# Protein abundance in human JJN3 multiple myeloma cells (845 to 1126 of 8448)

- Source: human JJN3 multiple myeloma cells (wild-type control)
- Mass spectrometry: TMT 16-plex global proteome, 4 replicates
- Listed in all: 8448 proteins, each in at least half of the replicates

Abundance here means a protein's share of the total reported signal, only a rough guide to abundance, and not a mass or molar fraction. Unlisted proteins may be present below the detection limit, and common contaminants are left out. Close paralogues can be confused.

Gene	Amount (%)
LGALS1	0.028
SKIC3	0.028
MRTO4	0.028
NBN	0.028
NACA	0.028
ACADVL	0.028
ASH2L	0.028
DDX27	0.028
HERC2	0.028
ROCK2	0.028
GRWD1	0.028
DBN1	0.028
RB1	0.028
RAB14	0.028
UQCRC2	0.028
PFDN6	0.028
NCBP1	0.028
HLA-DPA1	0.028
HMGB2	0.028
MALT1	0.028
DBNL	0.028
OPTN	0.028
ERLIN2	0.028
PGD	0.027
MRPS31	0.027
SMARCA4	0.027
FLOT2	0.027
GTF3C1	0.027
CHORDC1	0.027
MAPRE1	0.027
ITPR3	0.027
PALM2AKAP2	0.027
VPS35	0.027
PRDX4	0.027
RPS3A	0.027
NUTF2	0.027
MAP2K2	0.027
PNP	0.027
TNPO2	0.027
SLC3A2	0.027
SLC16A1	0.027
BZW2	0.027
CNTNAP1	0.027
PMPCB	0.027
CARS1	0.027
SLIRP	0.027
IDE	0.027
PPT1	0.027
ACAD9	0.027
ITSN2	0.027
DGKE	0.027
PPIG	0.027
TDRKH	0.027
MAN2A1	0.027
SNRPD2	0.027
FRYL	0.027
NSFL1C	0.027
ARHGEF7	0.027
RBM6	0.027
MZB1	0.027
KIF23	0.027
SLC25A3	0.027
SUPV3L1	0.027
VCPIP1	0.027
AP2M1	0.027
KIF15	0.026
LRRC47	0.026
RTCB	0.026
BAZ1A	0.026
UTP20	0.026
RPN2	0.026
CBS	0.026
LIG1	0.026
HARS1	0.026
SRP68	0.026
PREP	0.026
HLTF	0.026
AKAP8L	0.026
NMT1	0.026
SART3	0.026
PPM1G	0.026
HOOK3	0.026
RAB3GAP1	0.026
SRRM1	0.026
RPS8	0.026
SEC24C	0.026
PFKL	0.026
KDM1A	0.026
PSMD12	0.026
PRDX2	0.026
TUT7	0.026
KDM3A	0.026
IFI16	0.026
ZC3H4	0.026
SETD2	0.026
DNAJB11	0.026
ENO2	0.026
TRIM33	0.026
TAP1	0.026
DCAF1	0.026
RBM26	0.026
CTNNA1	0.026
CHAMP1	0.026
SLK	0.026
IDH3B	0.026
PPA2	0.026
ACTC1/ACTG2/ACTA1/…	0.026
SEPTIN6	0.026
EIF2A	0.026
VBP1	0.026
PCMT1	0.026
MON2	0.026
FXR1	0.026
ATP6V1E1	0.026
CNOT10	0.026
TAP2	0.026
WDR70	0.026
FTO	0.026
PIK3R4	0.026
HMGN4	0.026
DHX36	0.026
ADPGK	0.026
U2SURP	0.026
ETFA	0.025
SMAP2	0.025
PDCD6	0.025
RPS27A	0.025
TUBB	0.025
UBA6	0.025
TRIO	0.025
TPD52	0.025
GRSF1	0.025
AKAP13	0.025
NIFK	0.025
RPS6	0.025
CKB	0.025
KHDRBS1	0.025
CHD1L	0.025
USP15	0.025
NF1	0.025
SMC6	0.025
HSPE1-MOB4	0.025
PDHB	0.025
CAMK2D	0.025
SNU13	0.025
DICER1	0.025
ESF1	0.025
ATRX	0.025
CAPZA1	0.025
ZNF292	0.025
GNL3	0.025
DLAT	0.025
SCAF4	0.025
EHBP1L1	0.025
ST13/ST13P5/ST13P4	0.025
CDC37	0.025
PDXDC1	0.025
PEBP1	0.025
TTC1	0.025
OGT	0.025
WARS1	0.025
PDHA1	0.025
TBCE	0.025
MPRIP	0.025
CPT2	0.025
KRI1	0.025
NSRP1	0.025
ZRANB2	0.025
WAPL	0.025
ARPC5	0.025
LIMD1	0.025
FARSA	0.025
CIAPIN1	0.025
ZNF598	0.025
TTLL12	0.024
SBF1	0.024
TNRC6B	0.024
ANXA7	0.024
BAG2	0.024
ATP6V1A	0.024
LEMD3	0.024
GNS	0.024
EIF2S3/EIF2S3B	0.024
ARCN1	0.024
CBX5	0.024
TMPO	0.024
HERC1	0.024
AP3B1	0.024
STAT3	0.024
OXR1	0.024
KIF4A	0.024
DCP1A	0.024
LTA4H	0.024
WDR44	0.024
NCOR2	0.024
AGRN	0.024
EMC1	0.024
HTT	0.024
PAPOLA	0.024
PATL1	0.024
WBP11	0.024
UROD	0.024
SNX5	0.024
DDX10	0.024
ARHGAP18	0.024
CAPRIN1	0.024
CHD8	0.024
CAMK2G	0.024
PCF11	0.024
MTR	0.024
SRSF4	0.024
VPS4B	0.024
DGKA	0.024
SSR1	0.024
OXSR1	0.024
KDM2A	0.024
MYH10	0.024
NUFIP2	0.024
AFDN	0.024
TERF2IP	0.024
EIF3L	0.024
MTCL1	0.024
NELFE	0.024
FAF1	0.024
CPD	0.024
USP4	0.023
SH3BGRL2	0.023
PRP4K	0.023
CLIP1	0.023
APEH	0.023
SEC63	0.023
SLC4A7	0.023
TRIM25	0.023
JPT1	0.023
SEPTIN1	0.023
SEC22B	0.023
DENND4A	0.023
POLR1G	0.023
GATAD2A	0.023
SH3BP1	0.023
BANF1	0.023
NDUFV1	0.023
FUBP3	0.023
TEX10	0.023
RBM28	0.023
OLA1	0.023
GTPBP1	0.023
SUGP1	0.023
COTL1	0.023
PML	0.023
DPYSL3	0.023
SLC25A19	0.023
ATXN2	0.023
ERC1	0.023
EZR	0.023
DIS3	0.023
RTRAF	0.023
PRMT5	0.023
CHD1	0.023
DNM1L	0.023
GTF2F1	0.023
KIF21A	0.023
GLDC	0.023
HP1BP3	0.023
DBT	0.023
TBL1XR1	0.023
CIP2A	0.023
UBR7	0.023
GATAD2B	0.023
SEC31A	0.023
RB1CC1	0.023
ZMYM2	0.023
PUS7	0.023
BICD2	0.023
KIFC1	0.023
GTF3C4	0.023
PAG1	0.023
LASP1	0.023
EHD4	0.023
IPO4	0.023
SRM	0.023
ERAP2	0.023